== Gallus gallus GPHN (Gephyrin) [Q9PW38] ==

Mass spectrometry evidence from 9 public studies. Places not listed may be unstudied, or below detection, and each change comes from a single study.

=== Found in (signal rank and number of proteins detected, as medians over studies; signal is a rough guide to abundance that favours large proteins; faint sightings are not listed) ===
- brain [rank 500 of 6300 (1 study)]
- liver [rank 630 of 3300 (2 studies, 300 to 970)]
- DT40 cells [rank 1000 of 5100 (2 studies, 930 to 1100)]
- midbrain [rank 1800 of 5800 (1 study)]
- breast muscle [rank 840 of 1300 (1 study)]
- chondrogenic micromass culture [rank 2300 of 5900 (1 study)]
- bursa of Fabricius (Gallus gallus with Reticuloendotheliosis virus) [rank 2500 of 5600 (1 study)]

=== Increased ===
- day 6 vs day 1 of chondrogenic culture [chondrogenic micromass cultures from chicken embryonic limb bud chondroprogenitor cells]: 1.7x (n=3)